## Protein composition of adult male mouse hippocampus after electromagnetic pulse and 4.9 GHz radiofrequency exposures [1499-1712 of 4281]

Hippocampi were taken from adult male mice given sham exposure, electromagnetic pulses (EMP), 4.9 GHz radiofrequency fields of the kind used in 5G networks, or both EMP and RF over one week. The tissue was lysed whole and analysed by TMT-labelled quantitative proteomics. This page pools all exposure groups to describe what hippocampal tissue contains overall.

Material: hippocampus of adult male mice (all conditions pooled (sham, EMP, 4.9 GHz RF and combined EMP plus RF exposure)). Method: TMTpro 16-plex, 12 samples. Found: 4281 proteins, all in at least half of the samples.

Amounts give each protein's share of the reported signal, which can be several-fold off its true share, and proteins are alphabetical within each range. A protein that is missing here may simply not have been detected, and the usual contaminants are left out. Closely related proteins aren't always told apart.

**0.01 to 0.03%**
* Acadm, Medium-chain specific acyl-CoA dehydrogenase, mitochondrial
* Acadsb, Short/branched chain specific acyl-CoA dehydrogenase, mitochondrial
* Adam11, Disintegrin and metalloproteinase domain-containing protein 11
* Adsl, Adenylosuccinate lyase
* Ago2, Protein argonaute-2
* Ahcy, Adenosylhomocysteinase
* Ajm1, Apical junction component 1 homolog
* Akap12, A-kinase anchor protein 12
* Akap7, A-kinase anchor protein 7 isoform gamma
* Aldh4a1, Delta-1-pyrroline-5-carboxylate dehydrogenase, mitochondrial
* Ankfy1, Rabankyrin-5
* Anln, Anillin
* Aprt, Adenine phosphoribosyltransferase
* Arf4, ADP-ribosylation factor 4
* Arfgap2, ADP-ribosylation factor GTPase-activating protein 2
* Arfgef3, Brefeldin A-inhibited guanine nucleotide-exchange protein 3
* Arhgef12, Rho guanine nucleotide exchange factor 12
* Arhgef9, Rho guanine nucleotide exchange factor 9
* Arl1, ADP-ribosylation factor-like protein 1
* Arl6ip5, PRA1 family protein 3
* Asns, Asparagine synthetase [glutamine-hydrolyzing]
* Ass1, Argininosuccinate synthase
* Atp5mg, ATP synthase F(0) complex subunit g, mitochondrial
* Bcs1l, Mitochondrial chaperone BCS1
* Begain, Brain-enriched guanylate kinase-associated protein
* Bltp3b, Bridge-like lipid transfer protein family member 3B
* Cacna1a, Voltage-dependent P/Q-type calcium channel subunit alpha-1A
* Cacng3, Voltage-dependent calcium channel gamma-3 subunit
* Cacybp, Calcyclin-binding protein
* Cadps2, Calcium-dependent secretion activator 2
* Camkk2, Calcium/calmodulin-dependent protein kinase kinase 2
* Capns1, Calpain small subunit 1
* Cbx3, Chromobox protein homolog 3
* Cc2d1a, Coiled-coil and C2 domain-containing protein 1A
* Cdk17, Cyclin-dependent kinase 17
* Cds2, Phosphatidate cytidylyltransferase 2
* Celf2, CUGBP Elav-like family member 2
* Chchd6, MICOS complex subunit Mic25
* Chmp4b, Charged multivesicular body protein 4b
* Cisd1, CDGSH iron-sulfur domain-containing protein 1
* Cit, Citron Rho-interacting kinase
* Cox6a1, Cytochrome c oxidase subunit 6A1, mitochondrial
* Cpm, Carboxypeptidase M
* Creld1, Protein disulfide isomerase Creld1
* Csnk1a1, Casein kinase I isoform alpha
* Csnk1g3, Casein kinase I isoform gamma-3
* Ctnnd1, Catenin delta-1
* Dbi, Acyl-CoA-binding protein
* Dbt, Lipoamide acyltransferase component of branched-chain alpha-keto acid dehydrogenase complex, mitochondrial
* Ddx42, ATP-dependent RNA helicase DDX42
* Dgkh, Diacylglycerol kinase eta
* Dhx15, ATP-dependent RNA helicase DHX15
* Diras1, GTP-binding protein Di-Ras1
* Dnajb1, DnaJ homolog subfamily B member 1
* Dtd1, D-aminoacyl-tRNA deacylase 1
* Eif2s2, Eukaryotic translation initiation factor 2 subunit 2
* Eif3d, Eukaryotic translation initiation factor 3 subunit D
* Eif4a2, Eukaryotic initiation factor 4A-II
* Eif4e, Eukaryotic translation initiation factor 4E
* Eif4g2, Eukaryotic translation initiation factor 4 gamma 2
* Eipr1, EARP and GARP complex-interacting protein 1
* Elavl3, ELAV-like protein 3
* Emd, Emerin
* Endod1, Endonuclease domain-containing 1 protein
* Enoph1, Enolase-phosphatase E1
* Epm2aip1, EPM2A-interacting protein 1
* Ewsr1, RNA-binding protein EWS
* Exoc3, Exocyst complex component 3
* Exoc6b, Exocyst complex component 6B
* Fahd2a, Oxaloacetate tautomerase Fahd2a, mitochondrial
* Fbxl16, F-box/LRR-repeat protein 16
* Fech, Ferrochelatase, mitochondrial
* Fermt2, Fermitin family homolog 2
* Fis1, Mitochondrial fission 1 protein
* Flii, Protein flightless-1 homolog
* Fmn2, Formin-2
* Fn3krp, Ketosamine-3-kinase
* Fxr1, RNA-binding protein FXR1
* Gabbr2, Gamma-aminobutyric acid type B receptor subunit 2
* Gabra1, Gamma-aminobutyric acid receptor subunit alpha-1
* Gcsh, Glycine cleavage system H protein, mitochondrial
* Gdpd1, Lysophospholipase D GDPD1
* Get3, ATPase GET3
* Gga1, ADP-ribosylation factor-binding protein GGA1
* Ggct, Gamma-glutamylcyclotransferase
* Glrx3, Glutaredoxin-3
* Gnpda2, Glucosamine-6-phosphate deaminase 2
* Gps1, COP9 signalosome complex subunit 1
* Grm1, Metabotropic glutamate receptor 1
* Gstz1, Maleylacetoacetate isomerase
* Guk1, Guanylate kinase
* H1-4, Histone H1.4
* Hdac11, Histone deacetylase 11
* Hnmt, Histamine N-methyltransferase
* Hnrnpab, Heterogeneous nuclear ribonucleoprotein A/B
* Hnrnpf, Heterogeneous nuclear ribonucleoprotein F
* Hnrnpul1, Heterogeneous nuclear ribonucleoprotein U-like protein 1
* Hp1bp3, Heterochromatin protein 1-binding protein 3
* Ildr2, Immunoglobulin-like domain-containing receptor 2
* Ilf2, Interleukin enhancer-binding factor 2
* Inpp5a, Inositol polyphosphate-5-phosphatase A
* Iscu, Iron-sulfur cluster assembly enzyme ISCU
* Itgav, Integrin alpha-V
* Katnal1, Katanin p60 ATPase-containing subunit A-like 1
* Krt8, Keratin, type II cytoskeletal 8
* Lamtor2, Ragulator complex protein LAMTOR2
* Lclat1, Lysocardiolipin acyltransferase 1
* Llgl1, Lethal(2) giant larvae protein homolog 1
* Lman2, Vesicular integral-membrane protein VIP36
* Lrpap1, Alpha-2-macroglobulin receptor-associated protein
* Lztfl1, Leucine zipper transcription factor-like protein 1
* Map2k2, Dual specificity mitogen-activated protein kinase kinase 2
* Mapk3, Mitogen-activated protein kinase 3
* Mapre1, Microtubule-associated protein RP/EB family member 1
* Mat2b, Methionine adenosyltransferase 2 subunit beta
* Mecr, Enoyl-[acyl-carrier-protein] reductase, mitochondrial
* Mff, Mitochondrial fission factor
* Mgll, Monoglyceride lipase
* Micu3, Calcium uptake protein 3, mitochondrial
* Mmut, Methylmalonyl-CoA mutase, mitochondrial
* Mta2, Metastasis-associated protein MTA2
* Nampt, Nicotinamide phosphoribosyltransferase
* Ndufaf4, NADH dehydrogenase [ubiquinone] 1 alpha subcomplex assembly factor 4
* Ndufb4, NADH dehydrogenase [ubiquinone] 1 beta subcomplex subunit 4
* Nif3l1, NIF3-like protein 1
* Nisch, Nischarin
* Nme3, Nucleoside diphosphate kinase 3
* Nploc4, Nuclear protein localization protein 4 homolog
* Nras, GTPase NRas
* Nucb1, Nucleobindin-1
* Nudt21, Cleavage and polyadenylation specificity factor subunit 5
* Ocrl, Inositol polyphosphate 5-phosphatase OCRL
* Pde1b, Dual specificity calcium/calmodulin-dependent 3',5'-cyclic nucleotide phosphodiesterase 1B
* Pex19, Peroxisomal biogenesis factor 19
* Pfn2, Profilin-2
* Pip4k2a, Phosphatidylinositol 5-phosphate 4-kinase type-2 alpha
* Pithd1, PITH domain-containing protein 1
* Pitpnm1, Membrane-associated phosphatidylinositol transfer protein 1
* Plcg1, 1-phosphatidylinositol 4,5-bisphosphate phosphodiesterase gamma-1
* Pmm2, Phosphomannomutase 2
* Pmpca, Mitochondrial-processing peptidase subunit alpha
* Ppm1b, Protein phosphatase 1B
* Ppm1g, Protein phosphatase 1G
* Ppp2r5b, Serine/threonine-protein phosphatase 2A 56 kDa regulatory subunit beta isoform
* Ppp2r5e, Serine/threonine-protein phosphatase 2A 56 kDa regulatory subunit epsilon isoform
* Prkag2, 5'-AMP-activated protein kinase subunit gamma-2
* Prkar2a, cAMP-dependent protein kinase type II-alpha regulatory subunit
* Prnp, Major prion protein
* Prodh, Proline dehydrogenase 1, mitochondrial
* Psd, PH and SEC7 domain-containing protein 1
* Psmc6, 26S proteasome regulatory subunit 10B
* Psmd14, 26S proteasome non-ATPase regulatory subunit 14
* Ptp4a2, Protein tyrosine phosphatase type IVA 2
* Ptpn23, Tyrosine-protein phosphatase non-receptor type 23
* Ptprn2, Receptor-type tyrosine-protein phosphatase N2
* Pycr2, Pyrroline-5-carboxylate reductase 2
* Rab12, Ras-related protein Rab-12
* Rab22a, Ras-related protein Rab-22A
* Rabgap1, Rab GTPase-activating protein 1
* Rala, Ras-related protein Ral-A
* Rbbp4, Histone-binding protein RBBP4
* Rbm14, RNA-binding protein 14
* Rftn2, Raftlin-2
* Rimbp2, RIMS-binding protein 2
* Rin1, Ras and Rab interactor 1
* Rpl17, Large ribosomal subunit protein uL22
* Rpl30, Large ribosomal subunit protein eL30
* Rps4x, Small ribosomal subunit protein eS4
* Ruvbl1, RuvB-like 1
* Safb, Scaffold attachment factor B1
* Sarm1, NAD(+) hydrolase SARM1
* Sbds, Ribosome maturation protein SBDS
* Scn1b, Sodium channel regulatory subunit beta-1
* Sec22b, Vesicle-trafficking protein SEC22b
* Sec23ip, SEC23-interacting protein
* Set, Protein SET
* Slc1a4, Neutral amino acid transporter A
* Slc2a3, Solute carrier family 2, facilitated glucose transporter member 3
* Slc4a10, Sodium-driven chloride bicarbonate exchanger
* Slmap, Sarcolemmal membrane-associated protein
* Smarcc2, SWI/SNF complex subunit SMARCC2
* Smarce1, SWI/SNF-related matrix-associated actin-dependent regulator of chromatin subfamily E member 1
* Snrpb, Small nuclear ribonucleoprotein-associated protein B
* Snx1, Sorting nexin-1
* Sord, Sorbitol dehydrogenase
* Sort1, Sortilin
* Spart, Spartin
* Spr, Sepiapterin reductase
* Srgap2, SLIT-ROBO Rho GTPase-activating protein 2
* Sri, Sorcin
* Srm, Spermidine synthase
* Srp68, Signal recognition particle subunit SRP68
* Srr, Serine racemase
* Ssr4, Translocon-associated protein subunit delta
* Stk39, STE20/SPS1-related proline-alanine-rich protein kinase
* Stub1, E3 ubiquitin-protein ligase CHIP
* Suclg2, Succinate--CoA ligase [GDP-forming] subunit beta, mitochondrial
* Tanc1, Protein TANC1
* Tars3, Threonine--tRNA ligase 2, cytoplasmic
* Tbcb, Tubulin-folding cofactor B
* Tenm2, Teneurin-2
* Timm8a1, Mitochondrial import inner membrane translocase subunit Tim8 A
* Tmx2, Thioredoxin-related transmembrane protein 2
* Tollip, Toll-interacting protein
* Tpd52l2, Tumor protein D54
* Trim46, Tripartite motif-containing protein 46
* Ttc1, Tetratricopeptide repeat protein 1
* Ttr, Transthyretin
* Txnrd1, Thioredoxin reductase 1, cytoplasmic
* Ubqln1, Ubiquilin-1
* Uggt1, UDP-glucose:glycoprotein glucosyltransferase 1
* Vps33b, Vacuolar protein sorting-associated protein 33B
* Vps52, Vacuolar protein sorting-associated protein 52 homolog
* Wipi2, WD repeat domain phosphoinositide-interacting protein 2